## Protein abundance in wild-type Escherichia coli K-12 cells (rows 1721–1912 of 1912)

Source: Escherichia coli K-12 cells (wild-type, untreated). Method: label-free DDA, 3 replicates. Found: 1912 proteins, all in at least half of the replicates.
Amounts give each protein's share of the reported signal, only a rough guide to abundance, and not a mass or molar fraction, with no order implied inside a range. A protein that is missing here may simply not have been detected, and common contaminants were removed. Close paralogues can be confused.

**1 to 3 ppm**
Holo-[acyl-carrier-protein] synthase (acpS); Acetyl esterase (aes); Alanine racemase, biosynthetic (alr); D-allose-binding periplasmic protein (alsB); FAD:protein FMN transferase (apbE); Cytochrome bd-II ubiquinol oxidase subunit 1 (appC); HTH-type transcriptional regulator AscG (ascG); Regulatory protein AtoC (atoC); Signal transduction histidine-protein kinase BarA (barA); Bicyclomycin resistance protein (bcr); Biotin sulfoxide reductase (bisC); Cytochrome c-type biogenesis protein CcmE (ccmE); Colicin I receptor (cirA); Phosphopantetheine adenylyltransferase (coaD); Iron-sulfur cluster assembly protein CyaY (cyaY); Phosphoadenosine 5'-phosphosulfate reductase (cysH); C4-dicarboxylic acid transporter DauA (dauA); Tat proofreading chaperone DmsD (dmsD); Enterobactin synthase component B (entB); Bacterial microcompartment shell protein EutM (eutM); Acyl-coenzyme A dehydrogenase (fadE); Flavodoxin 2 (fldB); Flagellar hook-length control protein (fliK).
Dihydroneopterin aldolase (folB); Dihydromonapterin reductase (folM); Probable fructoselysine utilization operon transcriptional repressor (frlR); PTS system fructose-like EIIB component 2 (frwB); Cell division protein FtsQ (ftsQ); Glycine cleavage system transcriptional repressor (gcvR); Glc operon transcriptional activator (glcC); Transcriptional regulatory protein GlrR (glrR); Glutaminase 2 (glsA2); Glutathione import ATP-binding protein GsiA (gsiA); Oxygen-dependent coproporphyrinogen-III oxidase (hemF); Ferrochelatase (hemH); DNA polymerase III subunit delta (holA); Transcriptional regulatory protein HprR (hprR); Sensor histidine kinase HprS (hprS); Transcriptional repressor IclR (iclR); Acetolactate synthase isozyme 3 large subunit (ilvI); Transposase InsC for insertion element IS2A (insC1); Transposase InsE for insertion sequence IS3A (insE1); Prophage integrase IntS (intS); UDP-2,3-diacylglucosamine hydrolase (lpxH); Tetraacyldisaccharide 4'-kinase (lpxK); Maltose/maltodextrin transport system permease protein MalG (malG).
Multidrug resistance protein MdtF (mdtF); Isochorismate synthase MenF (menF); Cystathionine beta-lyase MetC (metC); Malate:quinone oxidoreductase (mqo); Transcriptional regulator MraZ (mraZ); N-acetylneuraminate epimerase (nanM); Endonuclease V (nfi); Phenylalanine-specific permease (pheP); Nicotinamidase (pncA); Pyrroloquinoline quinone transporter (pqqU); Regulatory ATPase RavA (ravA); Probable pyridine nucleotide-disulfide oxidoreductase RclA (rclA); Sensor histidine kinase RcsC (rcsC); Ribosomal RNA dihydrouridine synthase (rdsA); mRNA interferase toxin RelE (relE); HTH-type transcriptional regulator RpiR (rpiR); Large ribosomal subunit protein bL35 (rpmI); Putrescine export system ATP-binding protein SapD (sapD); Glucitol operon repressor (srlR); Translocation and assembly module subunit TamA (tamA); L-threonine dehydratase catabolic TdcB (tdcB); Homoserine kinase (thrB); Lipopolysaccharide core heptose(I) kinase WaaP (waaP).
Lipopolysaccharide heptosyltransferase 3 (waaQ); Lipopolysaccharide core biosynthesis protein WaaS (waaS); Uncharacterized protein YaiW (yaiW); Inner membrane transport protein YajR (yajR); Uncharacterized protein YbaV (ybaV); Inner membrane protein YbbJ (ybbJ); Uncharacterized protein YbdF (ybdF); Uncharacterized protein YbfE (ybfE); Acyl-CoA thioester hydrolase YbgC (ybgC); 5-amino-6-(5-phospho-D-ribitylamino)uracil phosphatase YbjI (ybjI); Uncharacterized HTH-type transcriptional regulator YdcI (ydcI); Uncharacterized isomerase YddE (yddE); Putative selenoprotein YdfZ (ydfZ); Serine/threonine kinase YeaG (yeaG); UPF0759 protein YecE (yecE); Protein YecM (yecM); S-formylglutathione hydrolase YeiG (yeiG); Uncharacterized oxidoreductase YgfF (ygfF); Uncharacterized oxidoreductase YghA (yghA); Uncharacterized protein YhfK (yhfK); Esterase YjfP (yjfP); Uncharacterized protein YjgR (yjgR); Uncharacterized protein YnaE (ynaE).
Uncharacterized protein YqeB (yqeB); Glutathionyl-hydroquinone reductase YqjG (yqjG); NADPH-dependent ferric-chelate reductase (yqjH); Cell division protein ZapA (zapA); Zinc transport protein ZntB (zntB); Zinc import ATP-binding protein ZnuC (znuC).

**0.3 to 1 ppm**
Isocitrate dehydrogenase kinase/phosphatase (aceK); Phytase AppA (appA); Multifunctional CCA protein (cca); H(+)/Cl(-) exchange transporter ClcA (clcA); Dephospho-CoA kinase (coaE); Transcriptional regulatory protein CreB (creB); RNase E specificity factor CsrD (csrD); Deoxyguanosinetriphosphate triphosphohydrolase (dgt); Dipeptide transport system permease protein DppB (dppB); Dipeptide transport ATP-binding protein DppD (dppD); Disulfide bond formation protein B (dsbB); Sensor histidine kinase EnvZ (envZ); L-lysine 2,3-aminomutase (epmB); Exodeoxyribonuclease 10 (exoX); Ferric enterobactin-binding periplasmic protein FepB (fepB); Probable peptidoglycan glycosyltransferase FtsW (ftsW); Glutamate/aspartate import permease protein GltK (gltK); DNA polymerase III subunit delta' (holB); 5-keto-D-gluconate 5-reductase (idnO); Acetolactate synthase isozyme 1 small subunit (ilvN); Prophage integrase IntA (intA); 2-dehydro-3-deoxy-D-gluconate 5-dehydrogenase (kduD); 3-isopropylmalate dehydratase small subunit (leuD).
D-methionine transport system permease protein MetI (metI); DNA-binding transcriptional repressor Mlc (mlc); ABC transporter ATP-binding protein ModF (modF); 8-oxo-dGTP diphosphatase (mutT); Oligopeptide transport system permease protein OppB (oppB); Trehalose-6-phosphate synthase (otsA); Cyclic di-GMP phosphodiesterase PdeL (pdeL); Orotate phosphoribosyltransferase (pyrE); RecBCD enzyme subunit RecC (recC); RecBCD enzyme subunit RecD (recD); ATP-dependent DNA helicase RecG (recG); Transcription antitermination protein RfaH (rfaH); Ribosomal large subunit pseudouridine synthase E (rluE); Ribonuclease D (rnd); Ion-translocating oxidoreductase complex subunit E (rsxE); HTH-type transcriptional regulator RutR (rutR); Regulatory protein SdiA (sdiA); Redox-sensitive transcriptional activator SoxR (soxR); Stress response kinase A (srkA); Sec-independent protein translocase protein TatB (tatB); 3'-5' ssDNA/RNA exonuclease TatD (tatD); PFL-like enzyme TdcE (tdcE); DNA topoisomerase 3 (topB).
Sulfur carrier protein TusA (tusA); Sulfurtransferase TusE (tusE); Hexose-6-phosphate:phosphate antiporter (uhpT); 3-keto-L-gulonate-6-phosphate decarboxylase UlaD (ulaD); Tyrosine recombinase XerC (xerC); HTH-type transcriptional regulator XynR (xynR); Probable multidrug ABC transporter ATP-binding protein YbhF (ybhF); Probable multidrug ABC transporter permease YbhR (ybhR); Probable L,D-transpeptidase YcbB (ycbB); Uncharacterized protein YcbJ (ycbJ); Uncharacterized protein YfeC (yfeC); tRNA1(Val) (adenine(37)-N6)-methyltransferase (yfiC); UPF0053 inner membrane protein YfjD (yfjD); Uncharacterized protein YhfZ (yhfZ); Uncharacterized protein YhhA (yhhA); Uncharacterized protein YihM (yihM); Putative inorganic phosphate export protein YjbB (yjbB); Thiosulfate sulfurtransferase YnjE (ynjE); Inner membrane protein YqjA (yqjA); Putative carboxymethylenebutenolidase (ysgA).

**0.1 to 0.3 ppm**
Anhydro-N-acetylmuramic acid kinase (anmK); Sulfur acceptor protein CsdE (csdE); ATP-dependent RNA helicase DbpA (dbpA); ATP-dependent DNA helicase DinG (dinG); Galactarate dehydratase (L-threo-forming) (garD); DnaA regulatory inactivator Hda (hda); Anti-adapter protein IraP (iraP); Voltage-gated potassium channel Kch (kch); KDP operon transcriptional regulatory protein KdpE (kdpE); Macrolide export protein MacA (macA); Bifunctional NAD(P)H-hydrate repair enzyme Nnr (nnr).
Probable cyclic di-GMP phosphodiesterase PdeA (pdeA); Probable cyclic di-GMP phosphodiesterase PdeK (pdeK); Putative O-antigen transporter (rfbX); Anti-sigma-E factor RseA (rseA); Nuclease SbcCD subunit D (sbcD); tRNA 2-selenouridine synthase (selU); Protein Ves (ves); Uncharacterized protein YegU (yegU); Uncharacterized ABC transporter ATP-binding protein YejF (yejF); Uncharacterized metal-dependent hydrolase YjjV (yjjV); Protein YnjB (ynjB).

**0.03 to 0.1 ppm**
Regulatory protein AsnC (asnC); Diguanylate cyclase DgcZ (dgcZ); Molybdenum cofactor cytidylyltransferase (mocA); Protease 2 (ptrB); Omega-amidase YafV (yafV); 4,5-DOPA dioxygenase extradiol (ygiD).